PC 30:2

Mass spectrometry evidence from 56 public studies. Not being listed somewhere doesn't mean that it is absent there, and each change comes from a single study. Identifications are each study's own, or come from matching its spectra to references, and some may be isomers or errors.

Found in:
- blood serum (Homo sapiens); 5 studies
- liver (Mus musculus); 5 studies
- blood plasma (Homo sapiens); 3 studies
- skeletal muscle (Mus musculus); 3 studies
- head (Drosophila melanogaster); 2 studies
- Huh-7 Lok cells (Homo sapiens); 2 studies
- ear skin (Mus musculus); 2 studies
- blood serum (Mus musculus); 2 studies
- blood serum (Rattus norvegicus); 2 studies
- eggs (Aedes albopictus); 1 study
- blood serum (Bos taurus); 1 study
- skeletal muscle (Danio rerio); 1 study
- HEK293 cells (Homo sapiens); 1 study
- Huh7 cells (Homo sapiens); 1 study
- GSC 8-11 cells (Homo sapiens); 1 study
- skeletal muscle (Homo sapiens); 1 study
- muscle (Homo sapiens); 1 study
- iPSC-derived cardiomyocytes (Homo sapiens); 1 study
- esophagus (Homo sapiens); 1 study
- induced pluripotent stem cells (Homo sapiens); 1 study
- pluripotent stem cells (Homo sapiens); 1 study
- definitive endoderm (Homo sapiens); 1 study
- anterior foregut endoderm (Homo sapiens); 1 study
- lung progenitor cells (Homo sapiens); 1 study
- hepatocytes (Homo sapiens); 1 study
- umbilical cord blood plasma (Homo sapiens); 1 study
- cord blood plasma (Homo sapiens); 1 study
- adipose stem cells (Homo sapiens); 1 study
- A375 cells (Homo sapiens); 1 study
- U2OS cells (Homo sapiens); 1 study
- MIA PaCa-2 cells (Homo sapiens); 1 study
- blood (Homo sapiens); 1 study
- foreskin fibroblasts (Homo sapiens); 1 study
- foreskin fibroblasts (Homo sapiens with Human betaherpesvirus 5); 1 study
- sciatic nerve (Mus musculus); 1 study
- epididymal adipose tissue (Mus musculus); 1 study
- cerebral cortex (Mus musculus); 1 study
- kidney (Mus musculus); 1 study
- heart (Mus musculus); 1 study
- lung (Mus musculus); 1 study
- mPDAC1 cells (Mus musculus); 1 study
- pancreatic cancer cells (Mus musculus); 1 study
- CD4+ T cells (Mus musculus); 1 study
- blood serum (Oncorhynchus mykiss); 1 study
- distal colon (Rattus norvegicus); 1 study
- colon (Rattus norvegicus); 1 study
- intestinal neoplasm (Rattus norvegicus); 1 study
- blood plasma (Rattus norvegicus); 1 study
- liver (Rattus norvegicus); 1 study
- cultured cells (Saccharomyces cerevisiae); 1 study
- fruit (Solanum lycopersicum); 1 study
- cultured cells (Trypanosoma brucei brucei); 1 study

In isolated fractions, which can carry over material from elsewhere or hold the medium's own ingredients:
- endometrial mesenchymal stem cells, culture medium (Homo sapiens); 1 study
- skeletal muscle, mitochondria (Mus musculus); 1 study

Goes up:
- blood plasma of male Wistar rats; diet-induced obesity vs lean: 8.5× (n=4)
- plasma of female mice with experimental autoimmune encephalomyelitis; lauric acid-rich diet vs normal chow, both with vehicle: 100× (n=9)
- blood plasma of B16F10 melanoma-bearing C57BL/6 mice; low vs high oleic acid diet, both with vehicle: 40× (n=6)
- blood serum of male Wistar rats; diet-induced obesity vs lean: 7.1× (n=5)
- ear skin of 8-10 week old male C57BL/6J mice; Fads2 knockout vs wild type: 1.9× (n=3)

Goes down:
- plasma of obese postmenopausal breast cancer survivors on the Ornish diet weight-loss program; 1 month vs baseline on the Ornish diet: 2.5× (n=10)
- cultured primary human hepatocytes; fatty acid-enriched medium vs untreated: 4.2× (n=4)
- KrasG12D; Trp53-null mouse pancreatic ductal adenocarcinoma cells (mPDAC1) cultured in TIFM supplemented with 1.149 mM arginine vs KrasG12D; Trp53-null mouse pancreatic ductal adenocarcinoma cells (mPDAC1) cultured in TIFM; arginine supplementation (1.149 mM) vs none, in TIFM with lipid-replete serum: 1.7× (n=3)
- human U2OS osteosarcoma cells expressing Dmr-PERK; dimerizer (8 h) vs untreated: 1.5× (n=3)
- human U2OS osteosarcoma cells expressing Dmr-PERK; dimerizer (24 h) vs untreated: 2.3× (n=3)

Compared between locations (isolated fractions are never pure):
- Homo sapiens; cord blood vs first trimester maternal plasma: 3.6× lower (n=44)